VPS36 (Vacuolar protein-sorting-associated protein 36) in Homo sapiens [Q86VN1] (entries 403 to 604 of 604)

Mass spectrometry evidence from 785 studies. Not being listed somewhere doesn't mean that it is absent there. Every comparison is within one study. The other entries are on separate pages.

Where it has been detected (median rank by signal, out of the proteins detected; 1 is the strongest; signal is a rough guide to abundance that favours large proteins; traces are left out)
* femoral artery — #2500 of 3600 (1 study)
* skull bone marrow — #2700 of 4300 (1 study)
* cerebral cortex — #3100 of 5500 (2 studies, 2600 to 3500)
* KG-1 cells — #3200 of 6000 (1 study)
* hTERT RPE-1 cells — #3500 of 7100 (3 studies, 2600 to 4200)
* MM6 cells — #3200 of 5900 (1 study)
* HFF-1 cells — #3500 of 7200 (2 studies, 3400 to 3600)
* ileum — #2500 of 3500 (1 study)
* PeTa cells — #2500 of 3700 (1 study)
* A1847 cells — #2800 of 4400 (1 study)
* HEL92.1.7 cells — #3200 of 5800 (1 study)
* BJ-5ta cells — #3300 of 6400 (1 study)
* occipital artery — #2700 of 4200 (1 study)
* MDA-MB-415 cells — #2700 of 4000 (1 study)
* endothelial colony forming cells — #3800 of 8300 (1 study)
* skin-derived mast cells — #2700 of 4100 (1 study)
* mammary xenograft tumor (Homo sapiens with Mus musculus) — #3800 of 8100 (1 study)
* induced pluripotent stem cells — #3700 of 7800 (11 studies, middle half 3300 to 4200)
* Capan-2 cells — #3000 of 4900 (1 study)
* pleura — #3200 of 5500 (1 study)
* thoracic aorta — #3500 of 6800 (1 study)
* 1BR3-hTERT cells — #3700 of 7400 (1 study)
* naive T cells — #3200 of 5400 (1 study)
* pluripotent stem cells — #3200 of 5600 (1 study)
* HAP1 cells — #3600 of 7200 (8 studies, middle half 2900 to 4200)
* head and neck squamous cell carcinoma tumor — #4100 of 9200 (1 study)
* LGG275 astrocytoma cells — #3100 of 5300 (1 study)
* nasal epithelium ALI culture (Homo sapiens with Severe acute respiratory syndrome coronavirus 2) — #2800 of 4300 (1 study)
* T-REx-293 cells — #3600 of 7100 (2 studies, 2600 to 4600)
* endothelial cells — #2900 of 4300 (1 study)
* SKOV3-IP1 cells — #3400 of 6300 (1 study)
* JHOC-5 cells — #3600 of 6900 (2 studies, 3100 to 4100)
* lung endothelial cells — #4000 of 8500 (1 study)
* HMC3 cells — #3900 of 8200 (1 study)
* SK-OV-3 cells — #3000 of 4900 (2 studies, 2800 to 3200)
* gastric cancer cell lines — #3800 of 7500 (1 study)
* KM12SM cells — #3600 of 6700 (1 study)
* temporal artery — #2800 of 4200 (1 study)
* peripheral blood leukemia cells — #3300 of 5600 (3 studies, 3000 to 3400)
* nasal epithelium ALI culture — #2900 of 4300 (1 study)
* HPNE cells — #3100 of 4900 (1 study)
* H9 embryonic stem cells — #3000 of 4600 (1 study)
* Hs 578T cells — #3300 of 5600 (2 studies, 2700 to 4000)
* MCF10A cells — #3800 of 7400 (3 studies, 3100 to 3900)
* low-grade serous ovarian carcinoma cell lines — #3300 of 5500 (1 study)
* oral squamous cell carcinoma — #3000 of 4600 (1 study)
* SET-2 cells — #3400 of 5900 (1 study)
* LNCaP cells — #3600 of 6400 (4 studies, 2200 to 5800)
* dentate gyrus — #3100 of 4900 (1 study)
* PC-3 cells — #3900 of 7500 (3 studies, 1700 to 4500)
* iPSC-derived cortical neurons — #3300 of 5500 (2 studies, 2500 to 4100)
* SCC13 cells — #3000 of 4400 (1 study)
* colon cancer cells — #3500 of 6100 (1 study)
* gingival fibroblasts (Homo sapiens with Human alphaherpesvirus 1) — #3300 of 5200 (1 study)
* EGI-1 cells — #3500 of 5800 (1 study)
* OCI-AML3 cells — #3300 of 5200 (2 studies, 2800 to 3700)
* Huh7 cells (Homo sapiens with SARS coronavirus) — #3700 of 6500 (1 study)
* MIA PaCa-2 cells — #3600 of 6100 (7 studies, 3100 to 3900)
* AGS cells — #3300 of 5300 (3 studies, 3300 to 4200)
* N/TERT keratinocytes — #3100 of 4700 (1 study)
* myotubes — #3200 of 4800 (1 study)
* SD-1 cells — #3500 of 5700 (1 study)
* HCCLM3 cells — #3500 of 5800 (1 study)
* SUM159PT cells — #3700 of 6400 (3 studies, 2700 to 4100)
* BLM cells — #4100 of 7700 (1 study)
* TIG-3 cells — #3800 of 6700 (1 study)
* SK-MEL-2 cells — #4200 of 8000 (1 study)
* A-498 cells — #4100 of 7400 (1 study)
* NIH:OVCAR-3 cells — #3300 of 4900 (1 study)
* SK-MEL-147 cells — #4200 of 8000 (1 study)
* proximal tubular epithelial cells — #3800 of 6400 (1 study)
* 1321N1 cells — #5000 of 11000 (1 study)
* KM12 cells — #3600 of 5500 (2 studies, 2600 to 4500)
* bladder cancer cell lines — #3300 of 4900 (1 study)
* HFFF-TERT fibroblasts (Homo sapiens with human cytomegalovirus) — #4100 of 7300 (1 study)
* OE33 cells — #3600 of 5500 (1 study)
* IGROV1 cells — #3500 of 5200 (1 study)
* U-87 MG cells — #4100 of 7400 (1 study)
* bronchial epithelial cells — #3600 of 5500 (1 study)
* MD55A3 cells — #4200 of 7700 (1 study)
* A549 cells (Homo sapiens with Human adenovirus C serotype 5) — #3600 of 5600 (1 study)
* hepatic stellate cells — #3900 of 6400 (1 study)
* NALM-6 cells — #4400 of 8100 (1 study)
* intestinal epithelial cell monolayers — #3700 of 5500 (1 study)
* UT-7 cells — #3800 of 5900 (1 study)
* DAOY cells — #4200 of 7000 (1 study)
* LPS141 cells — #4100 of 6600 (1 study)
* OV81.2 cells — #4300 of 7200 (1 study)
* Panc 10.05 cells — #3700 of 5500 (1 study)
* A375R cells — #3800 of 5600 (1 study)
* LS174T cells — #3900 of 6000 (1 study)
* H441 cells — #4400 of 7700 (2 studies, 4200 to 4700)
* SNU-423 cells — #4100 of 6600 (1 study)
* hippocampal graft (Homo sapiens with Mus musculus) — #4500 of 7600 (1 study)
* HEL cells — #3800 of 5500 (1 study)
* pericytes (Homo sapiens with Human immunodeficiency virus 1 with Severe acute respiratory syndrome coronavirus 2) — #4200 of 6500 (1 study)
* pericytes — #4200 of 6500 (1 study)
* pericytes (Homo sapiens with Severe acute respiratory syndrome coronavirus 2) — #4200 of 6500 (1 study)
* KYSE-270 cells — #4800 of 8300 (1 study)
* HUVEC-CS cells — #4100 of 5900 (1 study)
* fibroblasts (Homo sapiens with Human betaherpesvirus 5) — #4400 of 6900 (1 study)
* EA.hy926 cells — #4700 of 7900 (2 studies, 4500 to 4900)
* A431 cells — #4900 of 8000 (2 studies)
* NCI-H1975 cells — #4900 of 7900 (1 study)
* Hep3B2.1-7 cells — #4600 of 6600 (1 study)
* IMR-90 cells — #4900 of 7500 (1 study)

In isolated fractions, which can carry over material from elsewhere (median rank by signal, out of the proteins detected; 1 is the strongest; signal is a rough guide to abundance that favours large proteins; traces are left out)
* urine, extracellular vesicles — #220 of 1200 (2 studies, 140 to 310)
* HIPEC cells, extracellular vesicles — #530 of 2200 (1 study)
* amniotic fluid, extracellular vesicles — #840 of 4100 (2 studies, 500 to 1200)
* LAPC-4 cells, extracellular vesicles — #1100 of 5600 (1 study)
* HEK293T cells, extracellular vesicles — #1200 of 4200 (1 study)

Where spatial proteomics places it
* cytosol — SGBS adipocytes, SGBS preadipocytes, THP-1 cells, iNeurons, iPSC-CMs
* nucleus — Flp-In 293 cells

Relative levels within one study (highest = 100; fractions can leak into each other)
* HT-29 cells 100, RKO cells 48, induced pluripotent stem cells 45
* ML-2 cells 100, HL-60 cells 85, Kasumi-1 cells 81, THP-1 cells 80, down to UT-7 cells 29
* A375 cells 100, SK-MEL-3 cells 61, SK-MEL-1 cells 60, G-361 cells 54, down to SH-4 cells 41
* TT cells 100, COR-L24 cells 65, KYSE-270 cells 23, SU.86.86 cells 16
* Jurkat cells 100, SK-N-AS cells 64, HEK293T cells 51, CAL-33 cells 46
* PLC/PRF/5 cells 100, SNU-182 cells 64, HLF cells 53, SNU-387 cells 48, down to Hep3B cells 13
* K562 cells 100, NCI-H2030 cells 99, Jurkat cells 87, LPS141 cells 58, down to A431 cells 30
* AsPC-1 cells 100, HPAC cells 90, PANC-1 cells 78, SW1990 cells 74, down to Panc 10.05 cells 42
* PLC/PRF/5 cells 100, SNU-182 cells 64, HLF cells 53, HuH-1 cells 49, down to Hep3B cells 13
* fractions of neural stem cells: cytosol 100, whole 83, nucleus 47
* fractions of MDA-MB-231 cells: small extracellular vesicles 100, motile vesicles 35, blebbisomes 34, large extracellular vesicles 32

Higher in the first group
* 22Rv1 prostate cancer cells vs benign RWPE-1 cells, both in MEM [human 22Rv1 prostate cancer cells vs human RWPE-1 benign prostate epithelial cells]: 1.7x (n=3)
* term vs second trimester gestation [extracellular vesicles isolated from human amniotic fluid]: 1.7x (n=6)
* osteogenic induction for 14 days vs growth medium (day 0), mock control cells [human ASC/TERT1 adipose-derived mesenchymal stem cells carrying an empty vector]: 1.6x (n=3)
* osteogenic induction for 14 days vs growth medium (day 0), control shRNA cells [human ASC/TERT1 adipose-derived mesenchymal stem cells carrying a control shRNA vector]: 1.6x (n=3)
* SARS-CoV infection vs mock, both vehicle-treated [primary normal human bronchial epithelial cells (NHBE) grown in culture]: 1.8x (n=6)
* SARS-CoV-2 infection (24 h) vs mock [human Calu-3 cells]: 1.4x (n=3)
* anti-CD3/CD28 activation with IL-2 (24 h) vs unstimulated [human CD8+ T cells isolated from peripheral blood]: quantified only in CD8 24 h (n=3)
* day 120 vs day 0 of differentiation [human cerebral organoids derived from stem cells]: 1.4x (n=4)
* embryoid body differentiation vs undifferentiated stem cells [embryoid bodies differentiated from human H9 embryonic stem cells vs human H9 embryonic stem cells]: 1.3x (n=3)
* embryoid body differentiation vs undifferentiated stem cells [embryoid bodies differentiated from human HS980 embryonic stem cells vs human HS980 embryonic stem cells]: 1.6x (n=3)
* IFNα2a vs untreated, in USP18 knockout [human HAP1 cells]: quantified only in KO + IFN (n=3)
* HNF4A DNA-binding domain deletion vs wild type, at day 16 [immature hepatocytes (day 16 of differentiation) derived from human embryonic stem cells]: 1.5x (n=4)
* PSTK knockout vs wild type [human HT-1080 cells]: 1.7x (n=5)
* day 1 vs day 0 of neuronal differentiation [H9 human embryonic stem cells differentiating into induced neurons by NGN2 induction]: 1.4x (n=2)
* day 2 vs day 0 of neuronal differentiation [H9 human embryonic stem cells differentiating into induced neurons by NGN2 induction]: 1.9x (n=2)
* day 4 vs day 0 of neuronal differentiation [H9 human embryonic stem cells differentiating into induced neurons by NGN2 induction]: 2.5x (n=2)
* day 6 vs day 0 of neuronal differentiation [H9 human embryonic stem cells differentiating into induced neurons by NGN2 induction]: 2.8x (n=2); this study has 3 more such comparisons
* day 7 of neuronal induction vs undifferentiated iPSCs [human iPSC-derived cells carrying doxycycline-inducible NGN2, cultured feeder-free]: 2.5x (n=3)
* day 14 of neuronal induction vs undifferentiated iPSCs [human iPSC-derived cells carrying doxycycline-inducible NGN2, cultured feeder-free]: 2.2x (n=3)
* day 17 of differentiation vs day 0 [human induced pluripotent stem cells differentiated into keratinocytes in culture]: 1.6x (n=5)
* day 3 of neuronal differentiation vs undifferentiated iPSCs [human KOLF2.1J iPSCs differentiated into neurons in culture]: 2.2x (n=5)
* day 7 of neuronal differentiation vs undifferentiated iPSCs [human KOLF2.1J iPSCs differentiated into neurons in culture]: 2x (n=5)
* day 10 of neuronal differentiation vs undifferentiated iPSCs [human KOLF2.1J iPSCs differentiated into neurons in culture]: 2.3x (n=5)
* day 14 of neuronal differentiation vs undifferentiated iPSCs [human KOLF2.1J iPSCs differentiated into neurons in culture]: 2.4x (n=5); this study has 2 more such comparisons
* day 3 vs day 0 of doxycycline-induced NGN3 differentiation [human NGN3-inducible iPSC-derived neurons (NGN3m line) differentiated in culture]: 1.6x (n=3)
* MYLIP knockdown vs non-targeting control [lysosomes isolated by Lyso-IP from human K562 CRISPRi cells (total lysosomal extract)]: 1.6x (n=3)
* differentiation day 3 (72 h) vs proliferating myoblasts (day -1) [immortalized human KM155C25 skeletal muscle satellite cells]: 1.5x (n=3)
* differentiation day 4 (96 h) vs proliferating myoblasts (day -1) [immortalized human KM155C25 skeletal muscle satellite cells]: 1.7x (n=3)
* day 15 of differentiation vs day 0, wild type [human LUHMES cells differentiated towards neurons in culture]: 2.1x (n=3)
* 2 days after wounding vs 1 day after wounding [full-thickness skin biopsies from leg wounds of healthy older adults]: 1.6x (n=14)
* 7 days after wounding vs 1 day after wounding [full-thickness skin biopsies from leg wounds of healthy older adults]: 1.5x (n=14)
* 4 days vs 0 min of differentiation [human pluripotent stem cells differentiating into cerebral organoids]: 1.5x (n=4)
* 8 days vs 0 min of differentiation [human pluripotent stem cells differentiating into cerebral organoids]: 1.5x (n=4)
* MZ1-resistant vs parental [human SUM159 breast cancer cells]: 1.5x (n=4)
* 2% DMSO vs N2B27 medium without DMSO [human naive pluripotent stem cells differentiated in 2D culture toward trophectoderm]: 1.6x
* H2O2 (5 min) vs untreated [chromatin fraction of human U2OS cells]: 1.8x (n=4)
* 1 mM glyoxal (48 h) vs untreated [primary human umbilical vein endothelial cells (HUVEC)]: 1.6x (n=4)
* etoposide-resistant WERI-ETOR vs parental WERI-RB1 [human WERI-RB1 retinoblastoma cells]: 2.1x (n=5)

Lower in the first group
* dBET6-resistant vs parental [human A1847 ovarian cancer cells]: 1.5x (n=4)
* DZNep vs vehicle, SARS-CoV infected [primary normal human bronchial epithelial cells (NHBE) grown in culture]: 2.1x (n=6)
* STIL vs FOXJ1-negative epithelium [laser-microdissected epithelial cells from human fallopian tube lesions and high-grade serous carcinoma]: 2x (n=8)
* p53 signature vs FOXJ1-negative epithelium [laser-microdissected epithelial cells from human fallopian tube lesions and high-grade serous carcinoma]: 1.8x (n=5)
* cerebral amyloid angiopathy vs non-demented controls (Braak 0-3) [frontal cortex tissue homogenates from human donors]: quantified only in Control (n=5)
* 5 µM FRB44 vs untreated [patient-derived GNS166 glioma stem cells cultured as adherent neural stem cell cultures]: 1.7x (n=4)
* 5 µM FRB56 vs untreated [patient-derived GNS166 glioma stem cells cultured as adherent neural stem cell cultures]: 1.6x (n=4)
* PHLDA1 silencing vs control shRNA [human IMR-32 neuroblastoma cells stably transduced with shRNA lentivirus]: 1.7x (n=5)
* TNFα and IL-1β stimulation (14 days) vs unstimulated [small extracellular vesicles from the supernatant of human iPSC-derived astrocytes]: 1.6x (n=5)
* day 7 of differentiation vs day 0 iPSCs [human Ff-I01 iPSCs differentiated into hepatocyte-like cells in 2D culture]: 1.7x (n=3)
* day 17 of differentiation vs day 0 iPSCs [human Ff-I01 iPSCs differentiated into hepatocyte-like cells in 2D culture]: 1.6x (n=2)
* LNCaP prostate cancer cells vs benign RWPE-1 cells, both in MEM [human LNCaP prostate cancer cells vs human RWPE-1 benign prostate epithelial cells]: 1.8x (n=3)
* classical Hodgkin lymphoma cells vs germinal centre B cells [laser-microdissected cells from FFPE lymph node tissue of a patient with composite lymphoma]: quantified only in Germinal centre (n=4, technical repeats)
* long-term estrogen-deprived (LTED) vs parental, both serum-starved and unstimulated [human MCF7 breast cancer cells]: 1.8x (n=3)
* tamoxifen-resistant (TAMR) vs parental, both serum-starved and unstimulated [human MCF7 breast cancer cells]: 1.9x (n=3)
* long-term estrogen-deprived (LTED) cells in their own estrogen-free medium vs parental cells in normal medium [human MCF7 breast cancer cells]: 1.6x (n=3)
* tamoxifen-resistant (TAMR) cells with 4-hydroxytamoxifen vs parental cells in normal medium [human MCF7 breast cancer cells]: 2x (n=3)
* LPS (100 ng/ml, 4 h) vs unstimulated [CD14+ monocytes purified from human peripheral blood and cultured 4 h in RPMI with 5% FCS]: 4.9x (n=5)
* acinar cell carcinoma vs normal [formalin-fixed paraffin-embedded pancreas tissue from people]: 1.6x (n=9)
* 500 nM brequinar (7 days) vs DMSO [human PaTu-8902 pancreatic cancer cells]: 1.4x (n=3)
* 500 nM decitabine vs untreated [human SKOV3-IP1 ovarian cancer cells]: 2.7x (n=3)

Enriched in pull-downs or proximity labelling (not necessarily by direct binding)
* Ub-ADPr probe pull-down vs Ub75 control probe, without H2O2 [streptavidin pull-downs of biotinylated ubiquitin probes from human cell lysate]: 2.4x (n=3)

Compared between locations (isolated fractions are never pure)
* P1 vs P2 subpopulation [small extracellular vesicles from human cardiac progenitor cell cultures, SEC-separated]: 3.9x lower (n=4)
* P3 vs P2 subpopulation [small extracellular vesicles from human cardiac progenitor cell cultures, SEC-separated]: quantified only in P2 middle (n=4)
* nucleus vs cytosol, resting cells [Homo sapiens CD4+ T cells]: 3.2x lower (n=3)
* membrane/organelle fraction vs cytosol, resting cells [Homo sapiens CD4+ T cells]: 2.1x lower (n=3)
* exomeres vs extracellular vesicle pellet, 2D culture [conditioned medium of human DiFi colorectal cancer cells]: quantified only in EV pellet 2D (n=3)
* supermeres vs extracellular vesicle pellet, 2D culture [conditioned medium of human DiFi colorectal cancer cells]: quantified only in EV pellet 2D (n=3)
* fibroblasts vs iPSCs [Homo sapiens]: 1.4x higher (n=3)
* foreskin fibroblasts vs HS980 embryonic stem cells [Homo sapiens]: 1.5x higher (n=3)
* microsomes vs cell lysate [human HEK293T cells expressing cleavable epitope-tagged REEP5]: 1.3x lower (n=3)
* HT-29 cells vs iPSCs [Homo sapiens]: 2.2x higher (n=3)
* hiPS cells vs HEK293 cells, both carrying inducible KRAB-dCas9 [Homo sapiens]: 7.7x lower (n=3)
* KURAMOCHI vs OVSAHO cells [Homo sapiens]: 2.2x higher (n=6)
* KURAMOCHI vs NIHOVCAR3 cells [Homo sapiens]: 1.5x higher (n=6)
* KURAMOCHI vs CAOV3 cells [Homo sapiens]: 3.4x higher (n=6)
* MoVes vs small EVs [extracellular vesicles from human MDA-MB-231 breast cancer cells]: 2.8x lower (n=3)
* nucleus vs whole cell input [human neural stem cells]: 1.8x lower (n=4)
* nucleus vs cytosol [human neural stem cells]: 2.1x lower (n=4)

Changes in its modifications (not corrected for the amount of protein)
* K205 acetylation (Q86VN1): KANSL2 knockout vs wild type [human JJN3 multiple myeloma cells]: 2x lower (n=4)